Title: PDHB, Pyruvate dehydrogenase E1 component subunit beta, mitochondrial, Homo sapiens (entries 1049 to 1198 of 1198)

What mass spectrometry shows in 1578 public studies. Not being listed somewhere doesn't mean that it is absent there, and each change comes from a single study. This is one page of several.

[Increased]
day 7 of differentiation vs day 0 iPSCs — human Ff-I01 iPSCs differentiated into hepatocyte-like cells in 2D culture — 2.3× (n=3)
day 9 of differentiation vs day 0 iPSCs — human Ff-I01 iPSCs differentiated into hepatocyte-like cells in 2D culture — 1.6× (n=3)
day 11 of differentiation vs day 0 iPSCs — human Ff-I01 iPSCs differentiated into hepatocyte-like cells in 2D culture — 1.8× (n=3); this study has 3 more such comparisons
PMA vs untreated, in SNORD98-inactivated cells — human K562 cells with SNORD98 gene inactivated — 1.5× (n=4)
PMA vs untreated, in SNORD91A-inactivated cells — human K562 cells with SNORD91A gene inactivated — 1.8× (n=4)
imatinib-resistant ImR vs parental K562, both drug-free — human K562 chronic myeloid leukemia cells and their imatinib-resistant derivative ImR — 1.4× (n=4)
differentiation day 3 (72 h) vs proliferating myoblasts (day -1) — immortalized human KM155C25 skeletal muscle satellite cells — 1.4× (n=3)
differentiation day 4 (96 h) vs proliferating myoblasts (day -1) — immortalized human KM155C25 skeletal muscle satellite cells — 1.5× (n=3)
LNCaP prostate cancer cells vs benign RWPE-1 cells, both in MEM — human LNCaP prostate cancer cells vs human RWPE-1 benign prostate epithelial cells — 2× (n=3)
co-culture with neural progenitor cells vs spheroids alone — human MCF-7 breast cancer cells FACS-sorted from 3D spheroids — 1.6× (n=4)
STARD7 shRNA knockdown vs control shRNA — human MCF7 breast cancer cells — 1.6× (n=3)
palbociclib (7 days) vs DMSO, serum-free medium for the last 24 h — human MDA-MB-231 breast cancer cells — 1.4× (n=3)
doxycycline-induced EWSR1-FLI1 knockdown vs untreated — human MHH-ES-1 Ewing sarcoma cells with doxycycline-inducible EWSR1-FLI1 shRNA — 1.7× (n=3)
day 59 duct-like organoids vs day 13 pancreatic progenitors — pancreatic cells differentiated in vitro from human embryonic stem cell line HUES8 — 1.3× (n=3)
500 nM brequinar (7 days) vs DMSO — human PaTu-8902 pancreatic cancer cells — 1.4× (n=3)
5 uM brequinar (7 days) vs DMSO — human PaTu-8902 pancreatic cancer cells — 1.6× (n=3)
5 uM brequinar (24 h) vs DMSO — human PaTu-8988T pancreatic cancer cells — 1.3× (n=3)
day 18 vs day 0 of neuronal induction, 2D culture — human ReNcell neural stem cells differentiated into neurons — 1.4× (n=2)
day 8 vs day 0 of neuronal induction, 3D culture — human ReNcell neural stem cells differentiated into neurons — 1.5× (n=2)
differentiation for 10 days vs undifferentiated, wild type — human SH-SY5Y neuroblastoma cells — 1.8× (n=3)
long-term endurance training vs untrained, in women — vastus lateralis skeletal muscle of adult women — 1.3× (n=8)
FB23-2 (8 µM, 24 h) vs DMSO — patient-derived SU-DIPGXIII diffuse midline glioma cells — 2.1× (n=3)
oxaliplatin vs untreated, both with OGT knockdown — human SW620 colorectal cancer cells — 3.3× (n=3)
MVA infection (12 h) vs mock-infected (12 h) — PMA-differentiated human THP-1 macrophages — 1.4× (n=2)
MVA infection with cytosine arabinoside (12 h) vs mock-infected (12 h) — PMA-differentiated human THP-1 macrophages — 1.3× (n=2)
PMA-differentiated M0 macrophages vs undifferentiated THP-1 monocytes — PMA-differentiated human THP-1 macrophages vs human THP-1 cells — 2× (n=3)
c-Myc overexpression vs immortalized TS cells — human TIG-3 diploid fibroblasts — 1.5× (n=4)
DON plus prostratin vs untreated — human U937 promonocytic cells — 1.3× (n=3)
RAD23B siRNA vs non-targeting control siRNA, in etoposide-induced senescent cells — human WI-38 fibroblasts made senescent by etoposide treatment — 1.3× (n=4)

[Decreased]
Alzheimer's disease vs age-matched controls — angular gyrus of human brain, sarkosyl-insoluble fraction — 1.7× (n=44)
EBV infection (2 days) vs uninfected — primary B cells isolated from human peripheral blood and cultured — 1.4× (n=3)
EBV infection (4 days) vs uninfected — primary B cells isolated from human peripheral blood and cultured — 1.7× (n=3)
EBV infection (7 days) vs uninfected — primary B cells isolated from human peripheral blood and cultured — 1.7× (n=3)
EBV infection (14 days) vs uninfected — primary B cells isolated from human peripheral blood and cultured — 1.8× (n=3)
EBV infection (28 days) vs uninfected — primary B cells isolated from human peripheral blood and cultured — 1.7× (n=3)
7 days storage vs immediate processing, citrate tube — large extracellular vesicles isolated from blood plasma of healthy adults — 10× (n=3)
BT-549 triple-negative breast cancer cells vs non-tumorigenic MCF-10A cells — human BT-549 breast cancer cells vs human MCF-10A breast epithelial cells — 3.2× (n=9)
hESC-macrophage engraftment vs no macrophages, day 3 — engineered cardiac microtissues from human embryonic stem cell-derived cardiomyocytes and fibroblasts — 1.5× (n=7)
hESC-macrophage engraftment vs no macrophages, day 14 — engineered cardiac microtissues from human embryonic stem cell-derived cardiomyocytes and fibroblasts — 1.6× (n=9)
day 43 vs day 0 of differentiation — human cerebral organoids derived from stem cells — 1.4× (n=4)
day 70 vs day 0 of differentiation — human cerebral organoids derived from stem cells — 1.4× (n=4)
day 120 vs day 0 of differentiation — human cerebral organoids derived from stem cells — 1.4× (n=4)
colorectal cancer vs adenoma — colorectal carcinoma tissue vs colorectal adenoma tissue — 1.6× (n=30)
Plasmax vs DMEM culture medium — human CRL-1620 brain cancer cells — 1.7× (n=3)
GC7 vs untreated — human DU145 prostate cancer cells — 2.2× (n=3)
neoplastic parenchyma vs histologically healthy acinar parenchyma — microdissected parenchymal regions of pancreas from pancreatic ductal adenocarcinoma patients — 1.6× (n=9)
cerebral amyloid angiopathy vs non-demented controls (Braak 0-3) — frontal cortex tissue homogenates from human donors — 1.6× (n=5)
CSC-enriched spheroids in serum-free 3D culture vs adherent parental cells in serum-containing medium — human HCT116 colorectal cancer cells — 2× (n=3)
14 days on 2D polystyrene vs day 0 — CD34-positive hematopoietic stem cells from mobilized peripheral blood of healthy donors, expanded in vitro — 1.5× (n=4)
HNF4A DNA-binding domain deletion vs wild type, at day 9 — hepatic progenitor cells (day 9 of differentiation) derived from human embryonic stem cells — 1.6× (n=4)
HNF4A DNA-binding domain deletion vs wild type, at day 16 — immature hepatocytes (day 16 of differentiation) derived from human embryonic stem cells — 1.5× (n=4)
elesclomol with CuCl2 vs vehicle (DMSO) — human HT-1080 fibrosarcoma cells — 1.4× (n=3)
PSTK knockout vs wild type, both treated with BSO — human HT-1080 cells — 1.7× (n=5)
hydrogen peroxide (2 h, lysed 24 h later) vs untreated — proliferative early-passage human IMR90 lung fibroblasts — 1.6× (n=3)
Crohn's disease vs healthy control — intestinal biopsies (ileum or colon) from newly diagnosed, treatment-naive patients and healthy controls — 1.7× (n=67)
passage 0 vs day 17 of differentiation — human induced pluripotent stem cells differentiated into keratinocytes in culture — 1.6× (n=5)
C646 (20 µM) vs DMSO — human Jurkat T cells — 3.4× (n=3)
MYLIP knockdown vs non-targeting control — lysosomes isolated by Lyso-IP from human K562 CRISPRi cells (total lysosomal extract) — 1.6× (n=3)
CL1-5 cell line vs CL1-0 cell line — membrane proteins from human lung adenocarcinoma cell lines — 1.6× (n=3)
classical Hodgkin lymphoma cells vs germinal centre B cells — laser-microdissected cells from FFPE lymph node tissue of a patient with composite lymphoma — 2× (n=4, technical repeats)
TR-57 (150 nM, 48 h) vs DMSO vehicle — human MDA-MB-231 triple-negative breast cancer cells — 3.2× (n=11)
MDA-MB-231 triple-negative breast cancer cells vs non-tumorigenic MCF-10A cells — human MDA-MB-231 breast cancer cells vs human MCF-10A breast epithelial cells — 2× (n=9)
palbociclib alone (enlarged) vs palbociclib plus Torin1 for 6 days — human RPE1 cells arrested in G1 with palbociclib — 1.4× (n=3)
periprosthetic joint infection vs non-infectious arthroplasty failure — sonicate fluid from arthroplasty components removed at revision surgery from people — 3× (n=24)
TNF plus cycloheximide (4 h) vs before treatment — culture supernatant of human THP-1 cells — 1.8× (n=4)
TNF plus cycloheximide (24 h) vs before treatment — culture supernatant of human THP-1 cells — 4.1× (n=4)
severe obesity vs non-obese controls — visceral abdominal adipose tissue of adults — 2.2× (n=16)

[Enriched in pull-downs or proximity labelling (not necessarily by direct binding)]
LncPTEN1 RNA pull-down vs control pull-down — RNA pull-downs from human A549 lung cancer cell lysates — quantified only in LncPTEN1 probe (n=3)
anti-SND1 pull-down vs IgG, uninfected cells — co-immunoprecipitations from human A549-ACE2 cells — 6.6× (n=2)
anti-SND1 pull-down vs IgG, SARS-CoV-2 infected cells — co-immunoprecipitations from human A549-ACE2 cells — 6.1× (n=2)
wild-type (0 h) CK1α pull-down vs CK1α knockout — anti-CK1α immunoprecipitates from human cultured cells — 2.3× (n=4)
wild-type (2 h) CK1α pull-down vs CK1α knockout — anti-CK1α immunoprecipitates from human cultured cells — 2.2× (n=4)
CD47 delta TM pull-down vs control vector — anti-HA pull-downs from human glioblastoma cells — quantified only in CD47 delta TM (n=4)
wild-type envelope pull-down vs control pull-down — anti-FLAG pull-downs from human HaCaT keratinocytes expressing FLAG-tagged dengue virus envelope protein — 7.2× (n=3)
E273T envelope pull-down vs control pull-down — anti-FLAG pull-downs from human HaCaT keratinocytes expressing FLAG-tagged dengue virus envelope protein — 11× (n=3)
anti-HUWE1 pull-down vs IgG control, in parental cells — immunoprecipitates from human HCT116 cells — 4.2× (n=3)
anti-HUWE1 pull-down vs IgG control, in HUWE1-WT cells — immunoprecipitates from human HCT116 cells — 4.3× (n=3)
HUWE1 pull-down vs IgG control, parental cells — immunoprecipitates from parental human HCT116 cells — quantified only in Parental HUWE1 IP (n=3)
HUWE1 pull-down vs IgG control, HUWE1-WT cells — immunoprecipitates from human HCT116 cells with the wild-type HUWE1 cysteine re-introduced at the endogenous locus — quantified only in WT HUWE1 IP (n=3)
P44L HA-N-MYC pull-down vs control pull-down — anti-HA pull-downs from human HEK293 cells — quantified only in P44L N-MYC (n=2)
APEX2-ULK1 vs APEX2 alone, both with FIP200 siRNA — APEX2 proximity-labelling streptavidin pull-downs from human HEK293 Flp-In T-REx cells — 2.8× (n=3)
full-length MAGOH pull-down vs anti-FLAG control — anti-FLAG pull-downs from human HEK-293 cells — quantified only in MAGOH full length (n=3)
HA-CCDC127 pull-down vs mock, both in FAM136A knockout cells — anti-HA immunoprecipitates from human HEK293 Flp-In T-REx FAM136A knockout cells grown on glucose — 3× (n=4)
anti-SSBP1 antibody vs control IgG — antibody-guided proximity-labeling pull-downs from human HEK293T cells — 9.6× (n=3)
ASH2L IP vs IgG control IP — endogenous immunoprecipitations from human HEK293T cells — quantified only in ASH2L IP (n=3)
SETD1A IP vs IgG control IP — endogenous immunoprecipitations from human HEK293T cells — quantified only in SETD1A IP (n=3)
FAM134C homodimer pull-down vs Venus fragments alone — anti-GFP pull-downs from human HEK293T cells transiently expressing split-Venus fragments — 2.8× (n=3)
HA-NS1 (F103/M106, G184) pull-down vs untransfected control — anti-HA pull-downs from human HEK293T cells — 2× (n=4)
AIFM1-HA pull-down vs mock — anti-HA pull-downs from human HEK293T AIFM1 knockout cells — 5× (n=4)
SunTag-tagged PFN1 C71G vs untagged PFN1 C71G — streptavidin pull-downs from methanol-fixed human HEK293T cells expressing profilin 1 variants, labelled in trans with antibody-APEX2 — 2.5× (n=3)
SunTag-tagged PFN1 M114T vs untagged PFN1 M114T — streptavidin pull-downs from methanol-fixed human HEK293T cells expressing profilin 1 variants, labelled in trans with antibody-APEX2 — 2.5× (n=3)
His-VHHp62 pull-down vs beads without VHHp62 — anti-His magnetic bead pull-downs from lysates of human Huh7 cells — 2.4× (n=3)
wild-type envelope pull-down vs control pull-down — anti-FLAG pull-downs from human Huh7 cells expressing FLAG-tagged dengue virus envelope protein — 22× (n=3)
E273T envelope pull-down vs control pull-down — anti-FLAG pull-downs from human Huh7 cells expressing FLAG-tagged dengue virus envelope protein — 16× (n=3)
CDK5RAP2 pull-down vs no-antibody control, DMSO-treated — centrosome-bait immunoprecipitates from iPSC-derived human neural stem cells (day 15) — quantified only in CDK5RAP2 DMSO (n=4)
CDK5RAP2 pull-down vs no-antibody control, both nocodazole-treated — centrosome-bait immunoprecipitates from iPSC-derived human neural stem cells (day 15) — quantified only in CDK5RAP2 nocodazole (n=4)
Flag-UBL3 pull-down vs Flag empty vector — anti-FLAG pull-downs from human MDA-MB-231 cells — 6.3× (n=3)
LOX-BioID pull-down vs control pull-down — streptavidin pull-downs from human MDA-MB-468 cells — quantified only in LOX BioID (n=3)
STAT2-TurboID vs TurboID-GFP, both with IFN-α2 for 20 min — streptavidin pull-downs of biotinylated proteins from human MRC-5/hTERT lung fibroblasts expressing TurboID fusions — 2.6× (n=3)
BirA*-KRasG12V pull-down vs BirA* alone, cells on plastic dishes — streptavidin pull-downs from a human pancreatic cell line (KP4, Suit-2 or h6c7) expressing BirA* constructs — 2× (n=3)
probe PP-2 vs parent compound without probe — biotin-neutravidin enrichments of photo-crosslinked, clicked proteins from human SJSA-1 osteosarcoma cells — quantified only in probe (n=4)
anti-CDK8 pull-down vs control IgG — immunoprecipitates from human TEX cells — quantified only in CDK8 DMSO (n=3)
NS4B BioID vs negative control — BioID proximity-labelled proteins from human T-REx HEK293 cells — 6.4× (n=4)
G3BP1-APEX vs NES-APEX pull-down, both with DMSO and arsenate stress — streptavidin pull-downs of APEX-biotinylated proteins from tetracycline-induced human U2OS cells under sodium arsenate stress — 3.5× (n=3)
G3BP1-APEX vs NES-APEX pull-down, both with QUMA-1 and arsenate stress — streptavidin pull-downs of APEX-biotinylated proteins from tetracycline-induced human U2OS cells under sodium arsenate stress — 2× (n=4)
GFP-VPS4a pull-down vs GFP control pull-down — anti-GFP pull-downs from human U2OS cells — 4.7× (n=3)

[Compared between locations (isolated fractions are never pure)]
late vs early endosomes, infected without amphotericin B — Homo sapiens A549 cells — 1.5× higher (n=3)
primary adipocytes vs stromal vascular fraction — Homo sapiens — 2.1× higher (n=7)
density fraction 7 (mitochondria-enriched EVs) vs fraction 4 (endo-lysosomal-enriched EVs) — extracellular vesicles isolated by density gradient from postmortem brain tissue of individuals with Alzheimer's disease — 4.9× higher (n=8)
density fraction 8 vs fraction 1 — extracellular vesicles isolated by density gradient from postmortem brain tissue of individuals with Alzheimer's disease — 13× higher (n=5)
membrane/organelle fraction vs cytosol, resting cells — Homo sapiens CD4+ T cells — 6.3× higher (n=3)
DCX-YFP positive vs negative cells, time point 3 — FACS-sorted cells from human cerebral organoids carrying a DCX-YFP reporter — 5.1× lower (n=3)
nucleus vs cytoplasm in mock-infected cells — Homo sapiens cultured cells — 2.4× lower (n=4)
cultured fibroblasts vs cultured keratinocytes — Homo sapiens — 2.2× lower (n=5)
fibroblasts vs iPSCs — Homo sapiens — 1.6× lower (n=3)
foreskin fibroblasts vs H9 embryonic stem cells — Homo sapiens — 1.3× lower (n=3)
foreskin fibroblasts vs HS980 embryonic stem cells — Homo sapiens — 1.5× lower (n=3)
nuclear vs cytoplasmic fraction, mock-infected — Homo sapiens foreskin fibroblasts — 3.5× lower (n=3)
nuclear fraction vs cytoplasmic fraction — Homo sapiens HEK293F cells — 2.6× lower (n=4)
microsomes vs cell lysate — human HEK293T cells expressing cleavable epitope-tagged REEP5 — 3.2× lower (n=3)
microsomes vs cell lysate — human HEK293T cells expressing cleavable epitope-tagged SEC61b — 2.8× lower (n=3)
HepG2 cells vs PH5CH hepatocytes — Homo sapiens — 2× higher (n=3)
HT-29 cells vs iPSCs — Homo sapiens — 1.8× lower (n=3)
Huh-7 Lunet hepatoma cells vs HEK293 cells — Homo sapiens — 1.7× lower (n=4)
hiPS cells vs HEK293 cells, both carrying inducible KRAB-dCas9 — Homo sapiens — 2.1× higher (n=3)
neurites vs somata, wild-type ZNF804A — Homo sapiens iPSC-derived cortical neurons — 1.7× lower (n=5)
30,000 g pellet vs 10,000 g pellet — extracellular vesicles from conditioned medium of human Jurkat cells — 5.6× lower (n=3)
100,000 g pellet vs 10,000 g pellet — extracellular vesicles from conditioned medium of human Jurkat cells — 7.7× lower (n=3)
KURAMOCHI vs NIHOVCAR3 cells — Homo sapiens — 2.9× higher (n=6)
KURAMOCHI vs CAOV3 cells — Homo sapiens — 1.5× higher (n=6)
liver sinusoidal endothelial cells vs hepatocytes — Homo sapiens — 2.2× lower (n=3)
low-density vs normal-density neutrophils, both from G-CSF-treated donors — Homo sapiens — 2.1× higher (n=6)
low-density vs normal-density neutrophils, both after surgery — Homo sapiens — 2.6× higher (n=4)
MoVes vs small EVs — extracellular vesicles from human MDA-MB-231 breast cancer cells — 22× higher (n=3)
monocytes vs CD8+ T cells — Homo sapiens — 1.8× lower (n=4)
nucleus vs whole cell input — human neural stem cells — 1.5× lower (n=4)
nucleus vs cytosol — human neural stem cells — 1.6× lower (n=4)
hSYN1::dTomato+ neurons vs SOX2::EGFP+ progenitors at day 60 — Homo sapiens — 1.4× higher (n=3)
hSYN1::dTomato+ neurons vs SOX2::EGFP+ progenitors at day 90 — Homo sapiens — 1.5× higher (n=3)
stroma vs tumor epithelium — Homo sapiens — 1.6× lower (n=15)
PC3 vs 22RV1 cells, both vehicle controls in full medium — Homo sapiens — 1.9× higher (n=2)
RKO cells vs iPSCs — Homo sapiens — 1.8× lower (n=3)
subacromial bursa vs supraspinatus tendon — Homo sapiens — 2.4× higher (n=7)
small extracellular vesicles vs cell lysate — human SW480 colorectal cancer cells — 3.9× lower (n=3)
small membrane-bound remnants vs cell lysate — human SW620 colorectal cancer cells — 3.3× lower (n=3)
extruded nanovesicles vs whole cell lysate — Homo sapiens trophectoderm stem cells — 2.4× higher (n=5)
extracellular vesicles vs whole cell lysate — Homo sapiens trophectoderm stem cells — 5.4× lower (n=6)
white matter vs cortex in control brain — laser-microdissected formalin-fixed post-mortem human brain tissue — 2× lower (n=3)

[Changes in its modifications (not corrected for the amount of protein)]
K188 acetylation (P11177): KANSL2 knockout vs wild type — human JJN3 multiple myeloma cells — 1.9× lower (n=4)
Y67 phosphotyrosine (P11177): CRP-XL (10 µg/ml, 5 min) vs resting — washed blood platelets from healthy adult volunteers — 2.8× lower (n=5)